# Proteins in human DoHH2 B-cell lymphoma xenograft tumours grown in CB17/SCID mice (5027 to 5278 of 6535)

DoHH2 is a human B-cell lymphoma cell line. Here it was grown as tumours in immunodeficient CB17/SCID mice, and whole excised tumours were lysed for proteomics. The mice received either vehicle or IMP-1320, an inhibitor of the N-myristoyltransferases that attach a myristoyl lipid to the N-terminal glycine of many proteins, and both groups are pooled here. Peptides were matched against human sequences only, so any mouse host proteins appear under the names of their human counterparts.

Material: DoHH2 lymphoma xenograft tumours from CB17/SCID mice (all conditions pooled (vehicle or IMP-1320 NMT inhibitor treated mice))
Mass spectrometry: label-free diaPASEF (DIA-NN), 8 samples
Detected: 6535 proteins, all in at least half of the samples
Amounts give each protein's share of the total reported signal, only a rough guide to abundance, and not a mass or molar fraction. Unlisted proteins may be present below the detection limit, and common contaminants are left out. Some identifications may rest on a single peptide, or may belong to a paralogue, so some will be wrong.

5027. TTC27 [Q6P3X3] — 8.5 ppm
5028. ACY3 [Q96HD9] — 8.5 ppm, seen in 7 of 8
5029. TOR1A [O14656] — 8.5 ppm
5030. TOMM6 [Q96B49] — 8.5 ppm
5031. BORCS6 [Q96GS4] — 8.5 ppm
5032. DDX52 [Q9Y2R4] — 8.5 ppm
5033. ENPP4/ENPP7 [Q9Y6X5] — 8.5 ppm
5034. NUF2 [Q9BZD4] — 8.5 ppm
5035. SMYD3 [Q9H7B4] — 8.4 ppm
5036. NOPCHAP1 [Q8N5I9] — 8.4 ppm
5037. BCS1L [Q9Y276] — 8.4 ppm
5038. MYL6B [P14649] — 8.4 ppm
5039. DAP [P51397] — 8.4 ppm
5040. CENPX [A8MT69] — 8.4 ppm
5041. ZC3H10 [Q96K80] — 8.4 ppm
5042. LIN9 [Q5TKA1] — 8.4 ppm
5043. E2F8 [A0AVK6] — 8.4 ppm
5044. UBE2Q1/UBE2Q2 [Q7Z7E8] — 8.4 ppm
5045. MRC1 [P22897] — 8.4 ppm
5046. PTEN [P60484] — 8.4 ppm
5047. MTFP1 [Q9UDX5] — 8.4 ppm
5048. GM2A [P17900] — 8.4 ppm, seen in 6 of 8
5049. TFE3 [P19532] — 8.4 ppm, seen in 6 of 8
5050. MNT [Q99583] — 8.4 ppm
5051. TJP2 [Q9UDY2] — 8.4 ppm
5052. YAF2 [Q8IY57] — 8.3 ppm
5053. NXN [Q6DKJ4] — 8.3 ppm
5054. TOM1L1 [O75674] — 8.3 ppm, seen in 4 of 8
5055. NUDT6 [P53370] — 8.3 ppm
5056. IFT22 [Q9H7X7] — 8.3 ppm
5057. MTCH1 [Q9NZJ7] — 8.3 ppm
5058. SURF6 [O75683] — 8.3 ppm
5059. EMC9 [Q9Y3B6] — 8.3 ppm
5060. RRP9 [O43818] — 8.3 ppm
5061. PCNT [O95613] — 8.3 ppm
5062. MIA2 [Q96PC5] — 8.3 ppm
5063. PTRH1 [Q86Y79] — 8.3 ppm
5064. FCHSD1 [Q86WN1] — 8.3 ppm
5065. TRUB1 [Q8WWH5] — 8.3 ppm
5066. ACAD10 [Q6JQN1] — 8.3 ppm
5067. EAPP [Q56P03] — 8.3 ppm
5068. NFIB [O00712] — 8.3 ppm, seen in 5 of 8
5069. NSD3 [Q9BZ95] — 8.3 ppm
5070. MORC2 [Q9Y6X9] — 8.3 ppm
5071. MAFK [O60675] — 8.3 ppm
5072. PRR14L [Q5THK1] — 8.3 ppm
5073. THBS1 [P07996] — 8.3 ppm
5074. ZCCHC10 [Q8TBK6] — 8.2 ppm
5075. JMJD6 [Q6NYC1] — 8.2 ppm
5076. TOR2A [Q5JU69] — 8.2 ppm, seen in 6 of 8
5077. MMS22L [Q6ZRQ5] — 8.2 ppm
5078. PTPN12 [Q05209] — 8.2 ppm
5079. RSRC2 [Q7L4I2] — 8.2 ppm
5080. SLC25A24 [Q6NUK1] — 8.2 ppm
5081. SMTN [P53814] — 8.2 ppm
5082. TRIM27 [P14373] — 8.2 ppm
5083. NKTR [P30414] — 8.2 ppm
5084. SEPHS2 [Q99611] — 8.2 ppm
5085. NCOR2 [Q9Y618] — 8.2 ppm
5086. EXOC1 [Q9NV70] — 8.2 ppm
5087. ARL14EP [Q8N8R7] — 8.2 ppm
5088. RGS19 [P49795] — 8.2 ppm
5089. SMCR8 [Q8TEV9] — 8.2 ppm
5090. STRADA [Q7RTN6] — 8.1 ppm, seen in 6 of 8
5091. LILRB1 [Q8NHL6] — 8.1 ppm
5092. TJAP1 [Q5JTD0] — 8.1 ppm
5093. DHODH [Q02127] — 8.1 ppm
5094. NDC1 [Q9BTX1] — 8.1 ppm
5095. EGFR [P00533] — 8.1 ppm
5096. ZNF579 [Q8NAF0] — 8.1 ppm
5097. RBM45 [Q8IUH3] — 8.1 ppm
5098. RAB6D/RAB6B [Q53S08] — 8.1 ppm, seen in 7 of 8
5099. BCR [P11274] — 8.1 ppm
5100. ATAT1 [Q5SQI0] — 8.1 ppm
5101. IRF1 [P10914] — 8.1 ppm
5102. SDHAF4 [Q5VUM1] — 8.1 ppm
5103. TMEM230 [Q96A57] — 8.1 ppm
5104. LUC7L [Q9NQ29] — 8.1 ppm
5105. USP24 [Q9UPU5] — 8.1 ppm
5106. ERO1B [Q86YB8] — 8.1 ppm
5107. HPCAL1 [P37235] — 8.1 ppm
5108. RBSN [Q9H1K0] — 8.1 ppm
5109. HSPA12A [O43301] — 8.1 ppm
5110. MAN2B2 [Q9Y2E5] — 8.1 ppm
5111. NFATC1 [O95644] — 8.1 ppm
5112. RAPGEF6 [Q8TEU7] — 8 ppm
5113. WDCP [Q9H6R7] — 8 ppm
5114. MT-CYB [P00156] — 8 ppm, seen in 7 of 8
5115. ACAP1 [Q15027] — 8 ppm
5116. MED17 [Q9NVC6] — 8 ppm
5117. CASK [O14936] — 8 ppm
5118. HVCN1 [Q96D96] — 8 ppm
5119. TIMELESS [Q9UNS1] — 8 ppm
5120. MPO [P05164] — 8 ppm
5121. NXT1 [Q9UKK6] — 8 ppm
5122. KANSL1 [Q7Z3B3] — 8 ppm
5123. SIK3 [Q9Y2K2] — 8 ppm
5124. ZC2HC1A [Q96GY0] — 8 ppm
5125. PAK1 [Q13153] — 8 ppm
5126. IFITM2/IFITM1/IFITM3 [Q01629] — 8 ppm
5127. KMT2E [Q8IZD2] — 8 ppm
5128. VPS39 [Q96JC1] — 8 ppm
5129. KDM6A/UTY [O15550] — 8 ppm
5130. PPP2R5E [Q16537] — 7.9 ppm
5131. NSUN4 [Q96CB9] — 7.9 ppm
5132. NDUFS5 [O43920] — 7.9 ppm
5133. RINT1 [Q6NUQ1] — 7.9 ppm, seen in 7 of 8
5134. CLPTM1 [O96005] — 7.9 ppm
5135. EIF2AK4 [Q9P2K8] — 7.9 ppm, seen in 6 of 8
5136. H1-3 [P16402] — 7.9 ppm
5137. SAAL1 [Q96ER3] — 7.9 ppm
5138. CIP2A [Q8TCG1] — 7.9 ppm
5139. ANK3 [Q12955] — 7.9 ppm
5140. IKBKB [O14920] — 7.9 ppm
5141. LAGE3 [Q14657] — 7.9 ppm
5142. R3HDM1 [Q15032] — 7.9 ppm
5143. ERCC1 [P07992] — 7.9 ppm, seen in 5 of 8
5144. TATDN3 [Q17R31] — 7.9 ppm
5145. TUBGCP5 [Q96RT8] — 7.9 ppm, seen in 7 of 8
5146. DHX58 [Q96C10] — 7.8 ppm
5147. UTP20 [O75691] — 7.8 ppm
5148. KLHL42 [Q9P2K6] — 7.8 ppm
5149. NAA80 [Q93015] — 7.8 ppm
5150. IGLL1 [P15814] — 7.8 ppm
5151. C2CD5 [Q86YS7] — 7.8 ppm
5152. CDIPT [O14735] — 7.8 ppm
5153. MTRF1 [O75570] — 7.8 ppm
5154. AMPD3 [Q01432] — 7.8 ppm
5155. ERCC5 [P28715] — 7.8 ppm
5156. MTERF3 [Q96E29] — 7.8 ppm
5157. PRUNE1 [Q86TP1] — 7.8 ppm
5158. PARP12 [Q9H0J9] — 7.8 ppm
5159. CES2 [O00748] — 7.7 ppm
5160. CAMK4 [Q16566] — 7.7 ppm
5161. CNBP [P62633] — 7.7 ppm
5162. ASS1 [P00966] — 7.7 ppm
5163. ANAPC15 [P60006] — 7.7 ppm
5164. TYSND1 [Q2T9J0] — 7.7 ppm
5165. SLC25A22 [Q9H936] — 7.7 ppm
5166. SGPP1 [Q9BX95] — 7.7 ppm
5167. SRGAP2/SRGAP1 [O75044] — 7.7 ppm
5168. CILP [O75339] — 7.7 ppm
5169. MTF2 [Q9Y483] — 7.7 ppm, seen in 6 of 8
5170. GFER [P55789] — 7.7 ppm
5171. CD84 [Q9UIB8] — 7.7 ppm
5172. HMG20B [Q9P0W2] — 7.7 ppm
5173. MOCS3 [O95396] — 7.7 ppm
5174. LMO4 [P61968] — 7.7 ppm
5175. ORC5 [O43913] — 7.7 ppm
5176. NCAPG2 [Q86XI2] — 7.7 ppm
5177. TDRD3 [Q9H7E2] — 7.7 ppm
5178. TFPT [P0C1Z6] — 7.7 ppm
5179. DCLK1 [O15075] — 7.6 ppm
5180. KDM2B [Q8NHM5] — 7.6 ppm
5181. PGM2L1 [Q6PCE3] — 7.6 ppm
5182. RBL2 [Q08999] — 7.6 ppm
5183. ZNF131 [P52739] — 7.6 ppm
5184. CDK17/CDK16 [Q00537] — 7.6 ppm, seen in 7 of 8
5185. NDC80 [O14777] — 7.6 ppm
5186. PDE4DIP [Q5VU43] — 7.6 ppm
5187. PHC2 [Q8IXK0] — 7.6 ppm
5188. TSC2 [P49815] — 7.6 ppm
5189. B3GLCT [Q6Y288] — 7.6 ppm
5190. PMS1 [P54277] — 7.6 ppm
5191. NDEL1 [Q9GZM8] — 7.6 ppm
5192. KRTCAP2 [Q8N6L1] — 7.6 ppm
5193. CDK12 [Q9NYV4] — 7.6 ppm
5194. POLR3E [Q9NVU0] — 7.6 ppm
5195. R3HCC1 [Q9Y3T6] — 7.6 ppm
5196. RAB28 [P51157] — 7.5 ppm
5197. HDAC4 [P56524] — 7.5 ppm
5198. FASTKD5 [Q7L8L6] — 7.5 ppm
5199. OXNAD1 [Q96HP4] — 7.5 ppm
5200. KIF3B [O15066] — 7.5 ppm
5201. KAT7 [O95251] — 7.5 ppm
5202. ZFP36L1 [Q07352] — 7.5 ppm, seen in 7 of 8
5203. CASP9 [P55211] — 7.5 ppm
5204. MICU2 [Q8IYU8] — 7.5 ppm
5205. PIK3C2A [O00443] — 7.5 ppm
5206. METAP1D [Q6UB28] — 7.5 ppm
5207. MAP3K4 [Q9Y6R4] — 7.5 ppm
5208. ARID5B [Q14865] — 7.5 ppm
5209. UTP18 [Q9Y5J1] — 7.5 ppm
5210. GAN [Q9H2C0] — 7.5 ppm
5211. IFRD1 [O00458] — 7.5 ppm
5212. SYNJ1 [O43426] — 7.5 ppm
5213. IGSF8 [Q969P0] — 7.5 ppm
5214. TMEM167A [Q8TBQ9] — 7.5 ppm
5215. AGAP2 [Q99490] — 7.5 ppm
5216. ZGPAT [Q8N5A5] — 7.5 ppm
5217. ATG4A [Q8WYN0] — 7.5 ppm
5218. NDUFA12 [Q9UI09] — 7.5 ppm
5219. SNX30 [Q5VWJ9] — 7.5 ppm
5220. TMT1A [Q9H8H3] — 7.5 ppm
5221. SPATA33 [Q96N06] — 7.5 ppm
5222. ZBTB44 [Q8NCP5] — 7.5 ppm, seen in 7 of 8
5223. AKIRIN2 [Q53H80] — 7.5 ppm
5224. GON4L/YY1AP1 [Q3T8J9] — 7.4 ppm
5225. MED13 [Q9UHV7] — 7.4 ppm
5226. USE1 [Q9NZ43] — 7.4 ppm
5227. SMIM20 [Q8N5G0] — 7.4 ppm
5228. TMEM214 [Q6NUQ4] — 7.4 ppm, seen in 7 of 8
5229. HERC3 [Q15034] — 7.4 ppm
5230. NDUFB7 [P17568] — 7.4 ppm
5231. FMR1 [Q06787] — 7.4 ppm
5232. WDR7 [Q9Y4E6] — 7.4 ppm, seen in 7 of 8
5233. BORCS8 [Q96FH0] — 7.4 ppm
5234. STARD5 [Q9NSY2] — 7.4 ppm
5235. ABI2 [Q9NYB9] — 7.4 ppm
5236. ING2 [Q9H160] — 7.4 ppm
5237. ODR4 [Q5SWX8] — 7.4 ppm, seen in 6 of 8
5238. MT-ND5 [P03915] — 7.4 ppm
5239. NME3 [Q13232] — 7.4 ppm
5240. MIER3 [Q7Z3K6] — 7.4 ppm
5241. PPTC7 [Q8NI37] — 7.4 ppm
5242. TADA3 [O75528] — 7.4 ppm
5243. CACNB1/CACNB4 [Q02641] — 7.4 ppm, seen in 7 of 8
5244. COMMD9 [Q9P000] — 7.4 ppm
5245. CCDC51 [Q96ER9] — 7.3 ppm
5246. NCDN [Q9UBB6] — 7.3 ppm
5247. DNAJC21 [Q5F1R6] — 7.3 ppm
5248. STX18 [Q9P2W9] — 7.3 ppm
5249. BOD1 [Q96IK1] — 7.3 ppm
5250. DCUN1D5 [Q9BTE7] — 7.3 ppm
5251. PLXNB2 [O15031] — 7.3 ppm
5252. SP110 [Q9HB58] — 7.3 ppm
5253. TTI1 [O43156] — 7.3 ppm
5254. DCAF15 [Q66K64] — 7.3 ppm
5255. GEMIN8 [Q9NWZ8] — 7.3 ppm
5256. FAR1 [Q8WVX9] — 7.3 ppm, seen in 7 of 8
5257. MTMR10 [Q9NXD2] — 7.3 ppm
5258. TRIM4 [Q9C037] — 7.3 ppm
5259. CDYL [Q9Y232] — 7.3 ppm
5260. PI4K2A [Q9BTU6] — 7.3 ppm
5261. RAD54L2 [Q9Y4B4] — 7.3 ppm, seen in 7 of 8
5262. CRACR2A [Q9BSW2] — 7.3 ppm
5263. BTAF1 [O14981] — 7.2 ppm
5264. KIF1C [O43896] — 7.2 ppm, seen in 7 of 8
5265. PYGO2 [Q9BRQ0] — 7.2 ppm
5266. BLOC1S6 [Q9UL45] — 7.2 ppm
5267. RSPRY1 [Q96DX4] — 7.2 ppm, seen in 7 of 8
5268. AKAP1 [Q92667] — 7.2 ppm
5269. WDR24 [Q96S15] — 7.2 ppm
5270. UNC93B1 [Q9H1C4] — 7.2 ppm
5271. SURF1 [Q15526] — 7.2 ppm
5272. EVI2B [P34910] — 7.2 ppm
5273. LSM10 [Q969L4] — 7.2 ppm
5274. ZNF652 [Q9Y2D9] — 7.2 ppm, seen in 7 of 8
5275. WRAP73 [Q9P2S5] — 7.2 ppm
5276. STK25 [O00506] — 7.2 ppm
5277. PRDM2 [Q13029] — 7.2 ppm
5278. C19orf47 [Q8N9M1] — 7.2 ppm